Nuclear extract proteome of wild-type mouse R1 embryonic stem cells (1 to 136 of 3817)

Nuclear extracts were prepared from wild-type mouse R1 embryonic stem cells. The cells were grown in serum with LIF plus MEK and GSK3 inhibitors. The extracts came from hypotonic swelling and Dounce lysis followed by high-salt extraction of the nuclei, and were digested and analysed by label-free mass spectrometry.

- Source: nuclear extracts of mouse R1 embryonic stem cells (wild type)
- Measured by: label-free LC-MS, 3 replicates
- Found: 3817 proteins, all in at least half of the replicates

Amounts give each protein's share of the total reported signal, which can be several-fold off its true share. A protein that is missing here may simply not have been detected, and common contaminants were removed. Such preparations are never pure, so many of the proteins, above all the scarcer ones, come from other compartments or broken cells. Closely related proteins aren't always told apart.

{"symbol": "Mybbp1a", "accession": "Q7TPV4", "name": "Myb-binding protein 1A", "abundance (%)": 2, "usual location": "nucleus and nucleolus"}
{"symbol": "Npm1", "accession": "Q61937", "name": "Nucleophosmin", "abundance (%)": 1.3, "usual location": "nucleus and nucleolus"}
{"symbol": "Eef1a1", "accession": "P10126", "name": "Elongation factor 1-alpha 1", "abundance (%)": 1.3, "usual location": "cytoplasm and nucleus"}
{"symbol": "Ncl", "accession": "P09405", "name": "Nucleolin", "abundance (%)": 1.2, "usual location": "nucleus and nucleolus"}
{"symbol": "Top2a", "accession": "Q01320", "name": "DNA topoisomerase 2-alpha", "abundance (%)": 1.1, "usual location": "cytoplasm and nucleus"}
{"symbol": "Hnrnpa2b1", "accession": "O88569", "name": "Heterogeneous nuclear ribonucleoproteins A2/B1", "abundance (%)": 1.1, "usual location": "nucleus and nucleoplasm"}
{"symbol": "Ddx5", "accession": "Q61656", "name": "Probable ATP-dependent RNA helicase DDX5", "abundance (%)": 1.1, "usual location": "nucleus and nucleolus"}
{"symbol": "Parp1", "accession": "Q921K2", "name": "Poly [ADP-ribose] polymerase", "abundance (%)": 1, "usual location": ""}
{"symbol": "Ddx21", "accession": "Q9JIK5", "name": "Nucleolar RNA helicase 2", "abundance (%)": 0.93, "usual location": "nucleus and nucleolus"}
{"symbol": "Hnrnpa3", "accession": "Q8BG05", "name": "Heterogeneous nuclear ribonucleoprotein A3", "abundance (%)": 0.87, "usual location": "nucleus"}
{"symbol": "Hnrnpk", "accession": "P61979", "name": "Heterogeneous nuclear ribonucleoprotein K", "abundance (%)": 0.84, "usual location": "cytoplasm and nucleus"}
{"symbol": "Atp5f1b", "accession": "P56480", "name": "ATP synthase F(1) complex catalytic subunit beta, mitochondrial", "abundance (%)": 0.8, "usual location": "mitochondrion"}
{"symbol": "Sfpq", "accession": "Q8VIJ6", "name": "Splicing factor, proline- and glutamine-rich", "abundance (%)": 0.7, "usual location": "nucleus and cytoplasm"}
{"symbol": "Actg1", "accession": "P63260", "name": "Actin, cytoplasmic 2", "abundance (%)": 0.69, "usual location": "cytoplasm and cytoskeleton"}
{"symbol": "Hnrnpl", "accession": "G5E924", "name": "Heterogeneous nuclear ribonucleoprotein L", "abundance (%)": 0.62, "usual location": ""}
{"symbol": "Atp5f1a", "accession": "Q03265", "name": "ATP synthase F(1) complex subunit alpha, mitochondrial", "abundance (%)": 0.62, "usual location": "mitochondrion and cell membrane"}
{"symbol": "Hmgb2", "accession": "P30681", "name": "High mobility group protein B2", "abundance (%)": 0.61, "usual location": "nucleus and chromosome"}
{"symbol": "Nono", "accession": "Q99K48", "name": "Non-POU domain-containing octamer-binding protein", "abundance (%)": 0.55, "usual location": "nucleus and nucleolus"}
{"symbol": "Trim28", "accession": "Q62318", "name": "Transcription intermediary factor 1-beta", "abundance (%)": 0.54, "usual location": "nucleus"}
{"symbol": "Hspa8", "accession": "P63017", "name": "Heat shock cognate 71 kDa protein", "abundance (%)": 0.54, "usual location": "cytoplasm and melanosome"}
{"symbol": "Hnrnpa1", "accession": "Q5EBP8", "name": "Heterogeneous nuclear ribonucleoprotein A1", "abundance (%)": 0.52, "usual location": ""}
{"symbol": "Hnrnpu", "accession": "Q8VEK3", "name": "Heterogeneous nuclear ribonucleoprotein U", "abundance (%)": 0.51, "usual location": "nucleus and chromosome"}
{"symbol": "Ptbp1", "accession": "P17225", "name": "Polypyrimidine tract-binding protein 1", "abundance (%)": 0.5, "usual location": "nucleus"}
{"symbol": "Numa1", "accession": "E9Q7G0", "name": "Nuclear mitotic apparatus protein 1", "abundance (%)": 0.5, "usual location": "nucleus and nucleoplasm"}
{"symbol": "Snrnp200", "accession": "Q6P4T2", "name": "U5 small nuclear ribonucleoprotein 200 kDa helicase", "abundance (%)": 0.5, "usual location": "nucleus"}
{"symbol": "Rif1", "accession": "Q6PR54", "name": "Telomere-associated protein RIF1", "abundance (%)": 0.47, "usual location": "nucleus and chromosome"}
{"symbol": "Chd4", "accession": "Q6PDQ2", "name": "Chromodomain-helicase-DNA-binding protein 4", "abundance (%)": 0.46, "usual location": "nucleus and cytoplasm"}
{"symbol": "Sf3b1", "accession": "Q99NB9", "name": "Splicing factor 3B subunit 1", "abundance (%)": 0.46, "usual location": "nucleus"}
{"symbol": "Rbbp4", "accession": "Q60972", "name": "Histone-binding protein RBBP4", "abundance (%)": 0.44, "usual location": "nucleus and chromosome"}
{"symbol": "Rcc2", "accession": "Q8BK67", "name": "Protein RCC2", "abundance (%)": 0.43, "usual location": "nucleus and nucleolus"}
{"symbol": "Prpf8", "accession": "Q99PV0", "name": "Pre-mRNA-processing-splicing factor 8", "abundance (%)": 0.43, "usual location": "nucleus"}
{"symbol": "Smarcc1", "accession": "P97496", "name": "SWI/SNF complex subunit SMARCC1", "abundance (%)": 0.42, "usual location": "nucleus and cytoplasm"}
{"symbol": "Msh6", "accession": "P54276", "name": "DNA mismatch repair protein Msh6", "abundance (%)": 0.4, "usual location": "nucleus and chromosome"}
{"symbol": "Ddx39b", "accession": "Q9Z1N5", "name": "Spliceosome RNA helicase Ddx39b", "abundance (%)": 0.39, "usual location": "nucleus and cytoplasm"}
{"symbol": "Mki67", "accession": "E9PVX6", "name": "Proliferation marker protein Ki-67", "abundance (%)": 0.38, "usual location": "chromosome and nucleus"}
{"symbol": "Ranbp2", "accession": "Q9ERU9", "name": "E3 SUMO-protein ligase RanBP2", "abundance (%)": 0.38, "usual location": "nucleus and nuclear pore complex"}
{"symbol": "Hnrnpm", "accession": "Q9D0E1", "name": "Heterogeneous nuclear ribonucleoprotein M", "abundance (%)": 0.37, "usual location": "nucleus"}
{"symbol": "Ppia", "accession": "P17742", "name": "Peptidyl-prolyl cis-trans isomerase A", "abundance (%)": 0.36, "usual location": "cytoplasm and secreted"}
{"symbol": "Tpr", "accession": "Q7M739", "name": "Nucleoprotein TPR", "abundance (%)": 0.36, "usual location": ""}
{"symbol": "Srrm2", "accession": "Q8BTI8", "name": "Serine/arginine repetitive matrix protein 2", "abundance (%)": 0.35, "usual location": "nucleus"}
{"symbol": "Khsrp", "accession": "Q3U0V1", "name": "Far upstream element-binding protein 2", "abundance (%)": 0.35, "usual location": "nucleus and cytoplasm"}
{"symbol": "Tardbp", "accession": "Q921F2", "name": "TAR DNA-binding protein 43", "abundance (%)": 0.35, "usual location": "nucleus and cytoplasm"}
{"symbol": "Tcof1", "accession": "O08784", "name": "Treacle protein", "abundance (%)": 0.34, "usual location": "nucleus and nucleolus"}
{"symbol": "Msh2", "accession": "P43247", "name": "DNA mismatch repair protein Msh2", "abundance (%)": 0.33, "usual location": "nucleus and chromosome"}
{"symbol": "Sf3b3", "accession": "Q921M3", "name": "Splicing factor 3B subunit 3", "abundance (%)": 0.32, "usual location": "nucleus"}
{"symbol": "Dhx9", "accession": "E9QNN1", "name": "ATP-dependent RNA helicase A", "abundance (%)": 0.31, "usual location": ""}
{"symbol": "Eftud2", "accession": "O08810", "name": "116 kDa U5 small nuclear ribonucleoprotein component", "abundance (%)": 0.31, "usual location": "nucleus"}
{"symbol": "Pcbp1", "accession": "P60335", "name": "Poly(rC)-binding protein 1", "abundance (%)": 0.31, "usual location": "nucleus and cytoplasm"}
{"symbol": "Matr3", "accession": "Q8K310", "name": "Matrin-3", "abundance (%)": 0.3, "usual location": "nucleus"}
{"symbol": "Hnrnpc", "accession": "Q9Z204", "name": "Heterogeneous nuclear ribonucleoproteins C1/C2", "abundance (%)": 0.29, "usual location": "nucleus"}
{"symbol": "Psip1", "accession": "Q99JF8", "name": "PC4 and SFRS1-interacting protein", "abundance (%)": 0.28, "usual location": "nucleus"}
{"symbol": "Dnmt1", "accession": "P13864", "name": "DNA (cytosine-5)-methyltransferase 1", "abundance (%)": 0.27, "usual location": "nucleus and cytoplasm"}
{"symbol": "Trip12", "accession": "G5E870", "name": "E3 ubiquitin-protein ligase TRIP12", "abundance (%)": 0.27, "usual location": "nucleus and nucleoplasm"}
{"symbol": "Ran", "accession": "P62827", "name": "GTP-binding nuclear protein Ran", "abundance (%)": 0.27, "usual location": "nucleus and cytoplasm"}
{"symbol": "Sptan1", "accession": "P16546", "name": "Spectrin alpha chain, non-erythrocytic 1", "abundance (%)": 0.27, "usual location": "cytoplasm and cytoskeleton"}
{"symbol": "Hnrnpab", "accession": "Q99020", "name": "Heterogeneous nuclear ribonucleoprotein A/B", "abundance (%)": 0.26, "usual location": "nucleus and cytoplasm"}
{"symbol": "Sptbn1", "accession": "Q62261", "name": "Spectrin beta chain, non-erythrocytic 1", "abundance (%)": 0.26, "usual location": "cytoplasm and cytoskeleton"}
{"symbol": "H1-3", "accession": "P43277", "name": "Histone H1.3", "abundance (%)": 0.26, "usual location": "nucleus and chromosome"}
{"symbol": "Mdn1", "accession": "A2ANY6", "name": "Midasin", "abundance (%)": 0.25, "usual location": ""}
{"symbol": "Sf3b2", "accession": "Q3UJB0", "name": "Splicing factor 3B subunit 2", "abundance (%)": 0.25, "usual location": "nucleus"}
{"symbol": "Prpf19", "accession": "Q99KP6", "name": "Pre-mRNA-processing factor 19", "abundance (%)": 0.25, "usual location": "nucleus and nucleoplasm"}
{"symbol": "Hnrnpf", "accession": "Q9Z2X1", "name": "Heterogeneous nuclear ribonucleoprotein F", "abundance (%)": 0.25, "usual location": "nucleus and nucleoplasm"}
{"symbol": "Nop2", "accession": "Q922K7", "name": "28S rRNA (cytosine-C(5))-methyltransferase", "abundance (%)": 0.24, "usual location": "nucleus and nucleolus"}
{"symbol": "Hcfc1", "accession": "Q61191", "name": "Host cell factor 1", "abundance (%)": 0.24, "usual location": "nucleus and cytoplasm"}
{"symbol": "Nolc1", "accession": "E9Q5C9", "name": "Nucleolar and coiled-body phosphoprotein 1", "abundance (%)": 0.24, "usual location": "nucleus and nucleolus"}
{"symbol": "Hmgb1", "accession": "P63158", "name": "High mobility group protein B1", "abundance (%)": 0.24, "usual location": "nucleus and cytoplasm"}
{"symbol": "Sall4", "accession": "Q8BX22", "name": "Sal-like protein 4", "abundance (%)": 0.24, "usual location": "cytoplasm and nucleus"}
{"symbol": "Mdh2", "accession": "P08249", "name": "Malate dehydrogenase, mitochondrial", "abundance (%)": 0.23, "usual location": "mitochondrion"}
{"symbol": "Hdac1", "accession": "O09106", "name": "Histone deacetylase 1", "abundance (%)": 0.23, "usual location": "nucleus"}
{"symbol": "Sf3a1", "accession": "Q8K4Z5", "name": "Splicing factor 3A subunit 1", "abundance (%)": 0.23, "usual location": "nucleus"}
{"symbol": "Fus", "accession": "P56959", "name": "RNA-binding protein FUS", "abundance (%)": 0.23, "usual location": "nucleus"}
{"symbol": "Nop56", "accession": "Q9D6Z1", "name": "Nucleolar protein 56", "abundance (%)": 0.23, "usual location": "nucleus and nucleolus"}
{"symbol": "Ubtf", "accession": "P25976", "name": "Nucleolar transcription factor 1", "abundance (%)": 0.23, "usual location": "nucleus and nucleolus"}
{"symbol": "Eif4a3", "accession": "Q91VC3", "name": "Eukaryotic initiation factor 4A-III", "abundance (%)": 0.22, "usual location": "nucleus and cytoplasm"}
{"symbol": "Dek", "accession": "Q7TNV0", "name": "Protein DEK", "abundance (%)": 0.22, "usual location": "nucleus"}
{"symbol": "Smarca4", "accession": "Q3TKT4", "name": "SWI/SNF-related matrix-associated actin-dependent regulator of chromatin subfamily A member 4", "abundance (%)": 0.22, "usual location": "nucleus"}
{"symbol": "Top1", "accession": "Q04750", "name": "DNA topoisomerase 1", "abundance (%)": 0.22, "usual location": "nucleus and nucleolus"}
{"symbol": "Ilf3", "accession": "Q9Z1X4", "name": "Interleukin enhancer-binding factor 3", "abundance (%)": 0.22, "usual location": "nucleus and nucleolus"}
{"symbol": "Kpnb1", "accession": "P70168", "name": "Importin subunit beta-1", "abundance (%)": 0.22, "usual location": "cytoplasm and nucleus"}
{"symbol": "Ppp1ca", "accession": "P62137", "name": "Serine/threonine-protein phosphatase PP1-alpha catalytic subunit", "abundance (%)": 0.21, "usual location": "cytoplasm and nucleus"}
{"symbol": "Hspd1", "accession": "P63038", "name": "60 kDa heat shock protein, mitochondrial", "abundance (%)": 0.21, "usual location": "mitochondrion"}
{"symbol": "Pcna", "accession": "P17918", "name": "Proliferating cell nuclear antigen", "abundance (%)": 0.21, "usual location": "nucleus"}
{"symbol": "Gapdh", "accession": "P16858", "name": "Glyceraldehyde-3-phosphate dehydrogenase", "abundance (%)": 0.21, "usual location": "cytoplasm and cytosol"}
{"symbol": "U2af2", "accession": "P26369", "name": "Splicing factor U2AF 65 kDa subunit", "abundance (%)": 0.2, "usual location": "nucleus"}
{"symbol": "Hnrnpd", "accession": "Q60668", "name": "Heterogeneous nuclear ribonucleoprotein D0", "abundance (%)": 0.2, "usual location": "nucleus and cytoplasm"}
{"symbol": "Ddx17", "accession": "Q501J6", "name": "Probable ATP-dependent RNA helicase DDX17", "abundance (%)": 0.2, "usual location": "nucleus and nucleolus"}
{"symbol": "Shmt2", "accession": "Q9CZN7", "name": "Serine hydroxymethyltransferase, mitochondrial", "abundance (%)": 0.2, "usual location": "mitochondrion and cytoplasm"}
{"symbol": "Snrpd2", "accession": "P62317", "name": "Small nuclear ribonucleoprotein Sm D2", "abundance (%)": 0.19, "usual location": "cytoplasm and cytosol"}
{"symbol": "Fubp1", "accession": "Q3TUE1", "name": "Far upstream element-binding protein 1", "abundance (%)": 0.19, "usual location": ""}
{"symbol": "Srsf1", "accession": "Q6PDM2", "name": "Serine/arginine-rich splicing factor 1", "abundance (%)": 0.19, "usual location": "cytoplasm and nucleus"}
{"symbol": "Rpl27", "accession": "P61358", "name": "Large ribosomal subunit protein eL27", "abundance (%)": 0.19, "usual location": "cytoplasm and cytosol"}
{"symbol": "Usp48", "accession": "Q3V0C5", "name": "Ubiquitin carboxyl-terminal hydrolase 48", "abundance (%)": 0.19, "usual location": "cytoplasm and nucleus"}
{"symbol": "Srsf3", "accession": "P84104", "name": "Serine/arginine-rich splicing factor 3", "abundance (%)": 0.18, "usual location": "nucleus and cytoplasm"}
{"symbol": "Snrnp70", "accession": "Q62376", "name": "U1 small nuclear ribonucleoprotein 70 kDa", "abundance (%)": 0.18, "usual location": "nucleus and nucleoplasm"}
{"symbol": "Ddx3x", "accession": "Q62167", "name": "ATP-dependent RNA helicase DDX3X", "abundance (%)": 0.18, "usual location": "cell membrane and nucleus"}
{"symbol": "Sin3a", "accession": "Q60520", "name": "Paired amphipathic helix protein Sin3a", "abundance (%)": 0.18, "usual location": "nucleus and nucleolus"}
{"symbol": "Ppib", "accession": "P24369", "name": "Peptidyl-prolyl cis-trans isomerase B", "abundance (%)": 0.18, "usual location": "endoplasmic reticulum and melanosome"}
{"symbol": "Ruvbl1", "accession": "P60122", "name": "RuvB-like 1", "abundance (%)": 0.18, "usual location": "nucleus and nucleoplasm"}
{"symbol": "Hnrnpa0", "accession": "Q9CX86", "name": "Heterogeneous nuclear ribonucleoprotein A0", "abundance (%)": 0.18, "usual location": "nucleus"}
{"symbol": "Fbl", "accession": "P35550", "name": "rRNA 2'-O-methyltransferase fibrillarin", "abundance (%)": 0.17, "usual location": "nucleus and nucleolus"}
{"symbol": "Ddx46", "accession": "Q569Z5", "name": "Probable ATP-dependent RNA helicase DDX46", "abundance (%)": 0.17, "usual location": "nucleus and cajal body"}
{"symbol": "Tmpo", "accession": "Q61033", "name": "Lamina-associated polypeptide 2, isoforms alpha/zeta", "abundance (%)": 0.17, "usual location": "nucleus and chromosome"}
{"symbol": "Hk2", "accession": "O08528", "name": "Hexokinase-2", "abundance (%)": 0.17, "usual location": "mitochondrion and cytoplasm"}
{"symbol": "Dhx15", "accession": "O35286", "name": "ATP-dependent RNA helicase DHX15", "abundance (%)": 0.17, "usual location": "nucleus and nucleolus"}
{"symbol": "Puf60", "accession": "Q3UEB3", "name": "Poly(U)-binding-splicing factor PUF60", "abundance (%)": 0.17, "usual location": "nucleus"}
{"symbol": "Ruvbl2", "accession": "Q9WTM5", "name": "RuvB-like 2", "abundance (%)": 0.17, "usual location": "nucleus and nucleoplasm"}
{"symbol": "Smarca5", "accession": "Q91ZW3", "name": "SWI/SNF-related matrix-associated actin-dependent regulator of chromatin subfamily A member 5", "abundance (%)": 0.17, "usual location": "nucleus and chromosome"}
{"symbol": "Hspa9", "accession": "P38647", "name": "Stress-70 protein, mitochondrial", "abundance (%)": 0.16, "usual location": "mitochondrion and nucleus"}
{"symbol": "Snrpd1", "accession": "P62315", "name": "Small nuclear ribonucleoprotein Sm D1", "abundance (%)": 0.16, "usual location": "cytoplasm and cytosol"}
{"symbol": "U2af1", "accession": "Q9D883", "name": "Splicing factor U2AF 35 kDa subunit", "abundance (%)": 0.16, "usual location": "nucleus"}
{"symbol": "Smc3", "accession": "Q9CW03", "name": "Structural maintenance of chromosomes protein 3", "abundance (%)": 0.16, "usual location": "nucleus and chromosome"}
{"symbol": "Rbm3", "accession": "O89086", "name": "RNA-binding protein 3", "abundance (%)": 0.16, "usual location": "nucleus and cytoplasm"}
{"symbol": "Nup155", "accession": "Q99P88", "name": "Nuclear pore complex protein Nup155", "abundance (%)": 0.16, "usual location": "nucleus and nuclear pore complex"}
{"symbol": "Smarcad1", "accession": "Q04692", "name": "SWI/SNF-related matrix-associated actin-dependent regulator of chromatin subfamily A containing DEAD/H box 1", "abundance (%)": 0.16, "usual location": "nucleus and chromosome"}
{"symbol": "Nsun2", "accession": "Q1HFZ0", "name": "RNA cytosine C(5)-methyltransferase NSUN2", "abundance (%)": 0.16, "usual location": "nucleus and nucleolus"}
{"symbol": "Tubb4b/Tubb4a", "accession": "P68372", "name": "Tubulin beta-4B chain", "abundance (%)": 0.16, "usual location": "cytoplasm and cytoskeleton"}
{"symbol": "Smc1a", "accession": "Q9CU62", "name": "Structural maintenance of chromosomes protein 1A", "abundance (%)": 0.16, "usual location": "nucleus and chromosome"}
{"symbol": "U2surp", "accession": "Q6NV83", "name": "U2 snRNP-associated SURP motif-containing protein", "abundance (%)": 0.16, "usual location": "nucleus"}
{"symbol": "Cdc5l", "accession": "Q6A068", "name": "Cell division cycle 5-like protein", "abundance (%)": 0.16, "usual location": "nucleus and cytoplasm"}
{"symbol": "Pds5a", "accession": "Q6A026", "name": "Sister chromatid cohesion protein PDS5 homolog A", "abundance (%)": 0.15, "usual location": "nucleus"}
{"symbol": "Srrt", "accession": "Q99MR6", "name": "Serrate RNA effector molecule homolog", "abundance (%)": 0.15, "usual location": "nucleus and nucleoplasm"}
{"symbol": "Tcerg1", "accession": "Q8CGF7", "name": "Transcription elongation regulator 1", "abundance (%)": 0.15, "usual location": "nucleus"}
{"symbol": "Slc25a5", "accession": "P51881", "name": "ADP/ATP translocase 2", "abundance (%)": 0.15, "usual location": "mitochondrion and membrane"}
{"symbol": "Pdcd11", "accession": "Q6NS46", "name": "Protein RRP5 homolog", "abundance (%)": 0.15, "usual location": "nucleus and nucleolus"}
{"symbol": "Fubp3", "accession": "A2AJ72", "name": "Far upstream element (FUSE) binding protein 3", "abundance (%)": 0.15, "usual location": ""}
{"symbol": "Prpf40a", "accession": "Q9R1C7", "name": "Pre-mRNA-processing factor 40 homolog A", "abundance (%)": 0.15, "usual location": "nucleus"}
{"symbol": "Mta2", "accession": "Q9R190", "name": "Metastasis-associated protein MTA2", "abundance (%)": 0.15, "usual location": "nucleus"}
{"symbol": "Nop58", "accession": "Q6DFW4", "name": "Nucleolar protein 58", "abundance (%)": 0.15, "usual location": "nucleus and nucleolus"}
{"symbol": "Tuba1a", "accession": "P68369", "name": "Tubulin alpha-1A chain", "abundance (%)": 0.14, "usual location": "cytoplasm and cytoskeleton"}
{"symbol": "Dkc1", "accession": "Q9ESX5", "name": "H/ACA ribonucleoprotein complex subunit DKC1", "abundance (%)": 0.14, "usual location": "nucleus and nucleolus"}
{"symbol": "Sf3a3", "accession": "Q9D554", "name": "Splicing factor 3A subunit 3", "abundance (%)": 0.14, "usual location": "nucleus"}
{"symbol": "Rbmxl1", "accession": "Q91VM5", "name": "RNA binding motif protein, X-linked-like-1", "abundance (%)": 0.14, "usual location": "nucleus"}
{"symbol": "Nup93", "accession": "Q8BJ71", "name": "Nuclear pore complex protein Nup93", "abundance (%)": 0.14, "usual location": "nucleus and nuclear pore complex"}
{"symbol": "Hnrnph1", "accession": "O35737", "name": "Heterogeneous nuclear ribonucleoprotein H", "abundance (%)": 0.14, "usual location": "nucleus and nucleoplasm"}
{"symbol": "Smchd1", "accession": "Q6P5D8", "name": "Structural maintenance of chromosomes flexible hinge domain-containing protein 1", "abundance (%)": 0.14, "usual location": "chromosome"}
{"symbol": "Pcbp2", "accession": "Q61990", "name": "Poly(rC)-binding protein 2", "abundance (%)": 0.14, "usual location": "nucleus and cytoplasm"}

Nucleolar proteins (MYBBP1A, nucleophosmin, nucleolin, DDX21), hnRNPs, splicing factors and chromatin proteins such as TOP2A and PARP1 lead the list, as expected for a nuclear extract. Mitochondrial ATP synthase subunits and elongation factor 1-alpha also rank high, showing some carryover from other compartments in this crude fraction. Values are each protein's share of the total measured signal, not absolute amounts.